== PF3D7_1353500 (RNA polymerase II transcription factor B subunit 4, putative) in Plasmodium falciparum ==

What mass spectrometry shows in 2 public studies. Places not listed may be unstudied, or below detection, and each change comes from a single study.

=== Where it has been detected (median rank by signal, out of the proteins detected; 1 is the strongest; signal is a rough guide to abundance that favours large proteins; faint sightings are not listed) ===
- cultured cells — #2200 of 4100 (1 study)
- gametocytes — #2500 of 4300 (1 study)
- asexual blood stage (Plasmodium falciparum with Homo sapiens) — #3200 of 5900 (1 study)